Homo sapiens TBC1D10B – TBC1 domain family member 10B (entries 1 to 210 of 632)

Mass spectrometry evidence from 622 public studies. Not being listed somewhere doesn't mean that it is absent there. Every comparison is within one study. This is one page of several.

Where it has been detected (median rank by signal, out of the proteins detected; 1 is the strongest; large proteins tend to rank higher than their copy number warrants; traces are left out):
CA1 region of hippocampus [no. 640 of 5300 (1 study)]
perirhinal cortex [no. 610 of 4900 (1 study)]
D283 Med cells [no. 1100 of 9600 (1 study)]
iPSC-derived retinal pigment epithelium [no. 1200 of 7600 (1 study)]
prefrontal cortex [no. 1300 of 8500 (1 study)]
hippocampal graft (Homo sapiens with Mus musculus) [no. 1400 of 7600 (1 study)]
entorhinal cortex [no. 1100 of 4800 (1 study)]
premotor cortex [no. 1100 of 3700 (1 study)]
JJN-3 cells [no. 1800 of 8400 (1 study)]
hippocampus [no. 1200 of 4200 (3 studies, 680 to 2700)]
blood platelets [no. 1200 of 3700 (2 studies, 1100 to 1200)]
NCI-H929 cells [no. 1800 of 8500 (1 study)]
THP-1 macrophages (Homo sapiens with Vaccinia virus) [no. 1700 of 7200 (1 study)]
MRC-5 cells (Homo sapiens with Simian adenovirus Y25 with Severe acute respiratory syndrome coronavirus 2) [no. 1500 of 5900 (1 study)]
MRC-5 cells [no. 1500 of 5900 (1 study)]
MCF7 and T47D cells [no. 1700 of 7400 (1 study)]
TEX cells [no. 1700 of 6800 (1 study)]
HFE145 cells [no. 1000 of 2400 (1 study)]
platelets [no. 1300 of 3500 (5 studies, 890 to 1600)]
white matter [no. 1500 of 4700 (2 studies)]
metastatic pancreatic ductal adenocarcinoma tumor [no. 1900 of 7000 (1 study)]
motor cortex [no. 1300 of 3000 (1 study)]
KM12L4a cells [no. 1800 of 5600 (1 study)]
breast [no. 1600 of 4200 (2 studies, 650 to 2600)]
RCC4 cells [no. 2000 of 6300 (1 study)]
LM2 cells [no. 2200 of 7400 (1 study)]
NCI-H660 cells [no. 2500 of 9500 (1 study)]
SCC13 cells [no. 1700 of 4400 (1 study)]
ARPE-19 cells [no. 2400 of 8300 (1 study)]
foreskin fibroblasts [no. 2200 of 7200 (1 study)]
GP2d cells [no. 2100 of 6200 (1 study)]
cerebral cortex [no. 2000 of 5500 (5 studies, 1500 to 3400)]
A-498 cells [no. 2300 of 7400 (1 study)]
HFFF-TERT fibroblasts (Homo sapiens with Human betaherpesvirus 5) [no. 2400 of 7800 (1 study)]
prostate cancer cells [no. 2700 of 9600 (1 study)]
peripheral blood mononuclear cells [no. 2300 of 6300 (3 studies, 2200 to 2800)]
OCI-AML3 cells [no. 1900 of 4500 (2 studies, 1100 to 2800)]
SEM cells [no. 2600 of 8100 (1 study)]
tumor [no. 2300 of 6200 (1 study)]
A549 cells (Homo sapiens with Simian adenovirus Y25 with Severe acute respiratory syndrome coronavirus 2) [no. 2400 of 6400 (1 study)]
hTERT RPE-1 cells [no. 2600 of 7800 (2 studies)]
DAOY cells [no. 2500 of 7000 (1 study)]
1321N1 cells [no. 3100 of 11000 (1 study)]
SK-MEL-28 cells [no. 3100 of 11000 (1 study)]
Panc 10.05 cells [no. 2200 of 5500 (1 study)]
cerebellum [no. 1800 of 3500 (2 studies, 1700 to 1900)]
NB1 cells [no. 2800 of 8300 (2 studies, 2400 to 3100)]
T-REx-293 cells [no. 2600 of 7100 (2 studies, 2400 to 2800)]
proximal tubular epithelial cells [no. 2500 of 6400 (1 study)]
T2 cells [no. 2100 of 4700 (1 study)]
kidney tubular epithelial cells [no. 3000 of 9200 (1 study)]
iPSC-derived cortical neurons [no. 2100 of 4600 (1 study)]
SKM-1 cells [no. 2400 of 6000 (1 study)]
skin [no. 2300 of 5200 (1 study)]
spleen [no. 1800 of 3200 (1 study)]
iPSC-derived neuronal cells [no. 2800 of 7600 (1 study)]
LS180 cells [no. 3300 of 11000 (1 study)]
HFFF2 cells (Homo sapiens with Human betaherpesvirus 5) [no. 2600 of 6800 (1 study)]
HFFF2 cells [no. 2600 of 6700 (1 study)]
fibroblasts [no. 2700 of 7000 (4 studies, 2400 to 2900)]
iPSC-derived neural cells [no. 2900 of 8300 (1 study)]
melanoma tumor [no. 1700 of 2700 (1 study)]
brain [no. 2200 of 4700 (5 studies, 800 to 2500)]
synovial fibroblasts [no. 2500 of 6000 (1 study)]
substantia nigra [no. 2300 of 5000 (2 studies, 2200 to 2400)]
Jurkat cells [no. 2700 of 7100 (10 studies, middle half 2700 to 3800)]
RC-K8 cells [no. 2900 of 7800 (1 study)]
fibroblasts (Homo sapiens with human cytomegalovirus) [no. 2700 of 6600 (1 study)]
fibroblasts (Homo sapiens with Murine respirovirus) [no. 2800 of 7300 (1 study)]
skeletal muscle [no. 2300 of 4900 (2 studies, 1700 to 2900)]
U1 cells (Homo sapiens with Human immunodeficiency virus 1) [no. 2600 of 6400 (1 study)]
LX-2 cells [no. 2800 of 7300 (2 studies, 2400 to 3200)]
HFFF-TERT fibroblasts (Homo sapiens with Vaccinia virus) [no. 2800 of 6900 (2 studies, 2700 to 2800)]
lentoid bodies [no. 3100 of 8700 (1 study)]
OCI-Ly1 cells [no. 3000 of 7900 (1 study)]
LPS141 cells [no. 2700 of 6600 (1 study)]
temporal cortex [no. 2300 of 4800 (2 studies)]
temporal lobe [no. 2100 of 3800 (1 study)]
bronchial epithelial cells (Homo sapiens with Severe acute respiratory syndrome-related coronavirus) [no. 2500 of 5400 (1 study)]
glioma stem cells [no. 3100 of 8500 (2 studies, 2600 to 3700)]
HFFF-TERT fibroblasts [no. 2800 of 6900 (2 studies)]
SaOS-2 cells [no. 2800 of 7000 (1 study)]
OCI-AML2 cells [no. 2300 of 4400 (2 studies, 1200 to 3300)]
pancreas [no. 2700 of 6200 (1 study)]
pericytes [no. 2800 of 6500 (1 study)]
frontal cortex [no. 2100 of 3700 (3 studies, 1800 to 2100)]
bone marrow mesenchymal stromal cells [no. 2600 of 5800 (1 study)]
parietal cortex [no. 2100 of 3700 (1 study)]
iPSC-derived astrocytes (Homo sapiens with JC polyomavirus) [no. 3000 of 7600 (1 study)]
Ewing sarcoma cells [no. 2900 of 7300 (1 study)]
blood [no. 2000 of 3400 (1 study)]
T-ALL cells [no. 3000 of 7500 (1 study)]
BLM cells [no. 3000 of 7700 (1 study)]
MM.1S cells [no. 2600 of 5600 (8 studies, middle half 2200 to 3200)]
Flp-In 293 cells [no. 3000 of 7700 (1 study)]
BJ-5ta cells [no. 2800 of 6400 (1 study)]
microglia [no. 3000 of 7200 (1 study)]
monocytes [no. 2000 of 3400 (2 studies, 1800 to 2300)]
sensorimotor cortex [no. 2000 of 3200 (1 study)]
HFF-1 cells [no. 3000 of 7200 (2 studies, 2600 to 3300)]
LNCaP AI cells [no. 2900 of 6700 (1 study)]
HEK293T cells [no. 2700 of 5800 (32 studies, middle half 2300 to 3100)]
OKF6/TERT1 cells [no. 2300 of 4100 (1 study)]
bone marrow mesenchymal stem cells [no. 3000 of 7100 (1 study)]
Ramos cells [no. 2900 of 6600 (3 studies, 2700 to 3600)]
bronchial epithelial cells (Homo sapiens with Severe acute respiratory syndrome coronavirus 2) [no. 2600 of 5400 (1 study)]
U2OS cells [no. 2900 of 6700 (11 studies, middle half 2300 to 4200)]
RKO cells [no. 2900 of 6500 (6 studies, 900 to 3800)]
DLD-1 cells [no. 3200 of 7800 (4 studies, 1800 to 4700)]
pericytes (Homo sapiens with Severe acute respiratory syndrome coronavirus 2) [no. 2900 of 6500 (1 study)]
GSC456 glioblastoma stem cells [no. 3000 of 7000 (1 study)]
middle temporal gyrus [no. 2100 of 3200 (1 study)]
intestinal organoid monolayers (Homo sapiens with microbial community) [no. 2900 of 6300 (1 study)]
MCF-7 cells [no. 2900 of 6500 (18 studies, middle half 2700 to 3500)]
induced neurons [no. 3200 of 7600 (3 studies, 2900 to 3400)]
pericytes (Homo sapiens with Human immunodeficiency virus 1 with Severe acute respiratory syndrome coronavirus 2) [no. 2900 of 6500 (1 study)]
AsPC-1 cells [no. 2700 of 5300 (2 studies, 2600 to 2800)]
bronchial epithelial cells [no. 2700 of 5500 (1 study)]
cortical organoids [no. 2700 of 5500 (2 studies, 2100 to 3300)]
PSN1 cells [no. 3500 of 8900 (1 study)]
RPTEC/TERT1 cells [no. 2300 of 4000 (1 study)]
AC16 cells [no. 3000 of 6500 (2 studies, 2800 to 3200)]
osteoblasts [no. 3100 of 7100 (1 study)]
U-87 MG cells [no. 3300 of 7900 (2 studies, 2600 to 4000)]
THP-1 cells [no. 2900 of 6100 (8 studies, middle half 2600 to 3500)]
neutrophils [no. 2000 of 2900 (3 studies, 1600 to 2700)]
MM6 cells [no. 2900 of 5900 (1 study)]
A549 cells (Homo sapiens with Severe acute respiratory syndrome coronavirus 2) [no. 2900 of 6000 (2 studies, 2700 to 3100)]
cerebral organoids [no. 3200 of 7200 (4 studies, 2700 to 4400)]
NALM-6 cells [no. 3400 of 8100 (1 study)]
KM12 cells [no. 3100 of 6700 (1 study)]
iPSC-derived microglia [no. 3100 of 6700 (2 studies, 2700 to 3500)]
olfactory bulb [no. 2200 of 3300 (1 study)]
CD4+ T cells [no. 3300 of 7700 (2 studies, 2800 to 3900)]
AC16 cells (Homo sapiens with Severe acute respiratory syndrome coronavirus 2) [no. 2500 of 4400 (1 study)]
testis [no. 2900 of 5700 (1 study)]
monocyte-derived mature dendritic cells [no. 2400 of 3900 (1 study)]
BT-20 cells [no. 3400 of 8100 (1 study)]
pelvis [no. 2800 of 5400 (1 study)]
HEK293 cells [no. 3200 of 7100 (32 studies, middle half 2700 to 3900)]
low-grade serous ovarian carcinoma cell lines [no. 2800 of 5500 (1 study)]
Huh7 xenograft tumor (Homo sapiens with Mus musculus) [no. 2500 of 4400 (1 study)]
A549-ACE2 cells (Homo sapiens with Severe acute respiratory syndrome-related coronavirus) [no. 2900 of 5700 (1 study)]
OE33 cells [no. 2600 of 4600 (2 studies, 2500 to 2700)]
mature monocyte-derived dendritic cells [no. 2400 of 3800 (1 study)]
coronary artery smooth muscle cells [no. 2400 of 4000 (1 study)]
lung [no. 3800 of 9800 (2 studies, 3300 to 4400)]
Merkel cell carcinoma xenograft tumor (Homo sapiens with Mus musculus) [no. 4000 of 11000 (1 study)]
skull [no. 2200 of 3300 (1 study)]
A549-ACE2 cells (Homo sapiens with Severe acute respiratory syndrome coronavirus 2) [no. 3000 of 6000 (2 studies, 3000 to 3100)]
blood neutrophils [no. 2500 of 4200 (6 studies, 340 to 3000)]
melanoma [no. 3400 of 7400 (2 studies, 2900 to 3800)]
medulloblastoma tumor [no. 3500 of 8300 (1 study)]
Hep3B2.1-7 cells [no. 3200 of 6600 (1 study)]
MOLM-13 cells [no. 3400 of 7600 (2 studies)]
A549-ACE2 cells [no. 3000 of 6000 (2 studies, 2900 to 3200)]
HCT116 cells [no. 3200 of 6700 (17 studies, middle half 2500 to 3500)]
CD8+ CAR-T cells [no. 3100 of 6400 (1 study)]
exocrine pancreas parenchyma [no. 3000 of 5900 (1 study)]
SCaBER cells [no. 2900 of 5400 (1 study)]
HCCLM3 cells [no. 3000 of 5800 (1 study)]
colorectal adenoma [no. 3100 of 6300 (2 studies, 2800 to 3500)]
brain organoids (Homo sapiens with Oropouche virus) [no. 2900 of 5200 (1 study)]
blood outgrowth endothelial cells [no. 3600 of 8300 (1 study)]
iPSC-derived neurons [no. 3300 of 6800 (6 studies, 1500 to 4000)]
T47D cells [no. 3000 of 5700 (4 studies, 2800 to 3200)]
HaCaT cells [no. 3700 of 8400 (3 studies, 3600 to 4000)]
giant cell tumor of bone cells [no. 3400 of 7000 (1 study)]
T24 cells [no. 3500 of 7700 (2 studies, 3500 to 3600)]
HFF-1 cells (Homo sapiens with Human betaherpesvirus 5) [no. 2900 of 5100 (1 study)]
CD34+ hematopoietic stem/progenitor cells [no. 3400 of 7000 (1 study)]
GAMG cells [no. 3400 of 7000 (2 studies, 3300 to 3500)]
liver sinusoidal endothelial cells [no. 3300 of 6800 (1 study)]
mature monocyte-derived dendritic cells (Homo sapiens with human herpesvirus 1) [no. 2500 of 3800 (1 study)]
HUVEC [no. 3500 of 7500 (4 studies, 2800 to 4200)]
MV4-11 cells [no. 3200 of 6300 (6 studies, 980 to 3700)]
NCI-H292 cells [no. 3100 of 6000 (1 study)]
N/TERT-1 keratinocytes [no. 3400 of 6900 (1 study)]
22Rv1 cells [no. 3200 of 6300 (4 studies, 2300 to 4600)]
osteosarcoma cells [no. 3400 of 7100 (1 study)]
A673 cells [no. 3100 of 5900 (2 studies, 2500 to 3800)]
EA.hy926 cells [no. 3600 of 7900 (2 studies, 3200 to 4000)]
dermal fibroblasts [no. 3200 of 6200 (4 studies, 1600 to 4200)]
embryonic stem cells [no. 3900 of 9000 (3 studies, 3800 to 4400)]
aortic endothelial cells [no. 3200 of 6100 (2 studies, 2300 to 4100)]
SK-MEL-147 cells [no. 3600 of 8000 (1 study)]
MDA-MB-468 cells [no. 3300 of 6700 (3 studies, 3100 to 3900)]
A549-hACE2 cells (Homo sapiens with Severe acute respiratory syndrome coronavirus 2) [no. 3400 of 6700 (1 study)]
H1299 cells [no. 3500 of 7500 (2 studies, 2900 to 4200)]
mesenchymal stem cells [no. 3400 of 6900 (2 studies, 3000 to 3800)]
293T cells (Homo sapiens with Severe acute respiratory syndrome coronavirus 2) [no. 3600 of 7600 (1 study)]
Hs 578T cells [no. 3100 of 5600 (2 studies, 2600 to 3600)]
NCI-H1975 cells [no. 3700 of 7900 (1 study)]
pancreatic tumor [no. 3700 of 8200 (2 studies, 3000 to 4400)]
293T cells [no. 3600 of 7600 (1 study)]
A549-hACE2 cells [no. 3400 of 6700 (1 study)]
mature monocyte-derived dendritic cells (Homo sapiens with human herpesvirus 2) [no. 2500 of 3800 (1 study)]
dental pulp stem cells [no. 2700 of 4400 (1 study)]
SK-BR-3 cells [no. 3100 of 5700 (2 studies, 3000 to 3200)]
lung endothelial cells [no. 3800 of 8500 (1 study)]
Huh7 cells [no. 3900 of 8700 (4 studies, 3500 to 5900)]
U937 cells [no. 3200 of 6100 (4 studies, 2800 to 3700)]
SW1990 cells [no. 3500 of 7000 (1 study)]
OECM-1 cells [no. 3400 of 6700 (1 study)]
NCI-H2030 cells [no. 3300 of 6200 (1 study)]
MIA PaCa-2 cells [no. 3300 of 6500 (6 studies, 2200 to 4300)]
Mast97 cells [no. 3900 of 8700 (1 study)]
germinal vesicle oocytes [no. 3200 of 6000 (1 study)]
monocyte-derived mature dendritic cells (Homo sapiens with Human alphaherpesvirus 1) [no. 2600 of 3900 (1 study)]
BT-549 cells [no. 3500 of 7000 (3 studies, 3100 to 3500)]